Uncharacterized protein C9E9.15 (SPAC9E9.15), Schizosaccharomyces pombe

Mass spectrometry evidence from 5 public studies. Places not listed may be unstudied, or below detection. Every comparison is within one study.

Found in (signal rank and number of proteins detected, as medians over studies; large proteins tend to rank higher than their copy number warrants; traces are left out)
- cultured cells — #1600 of 3000 (2 studies, 1100 to 2100)

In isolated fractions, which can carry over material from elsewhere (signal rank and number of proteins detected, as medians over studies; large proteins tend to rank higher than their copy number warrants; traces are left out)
- cultured cells, culture medium — #360 of 2800 (1 study)

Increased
- Schizosaccharomyces pombe whole-cell lysates; phosphate-free medium for 4 h vs before starvation: 3x
- Schizosaccharomyces pombe whole-cell lysates; phosphate-free medium for 8 h vs before starvation: 3.3x
- Schizosaccharomyces pombe whole-cell lysates; phosphate-free medium for 12 h vs before starvation: 4x
- Schizosaccharomyces pombe whole-cell lysates; phosphate-free medium for 24 h vs before starvation: 5.7x

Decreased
- fission yeast p41-nmt1:slp1 cells grown in EMM; thiamine (6 h, slp1 repression) vs 0 h: 2.5x (n=4)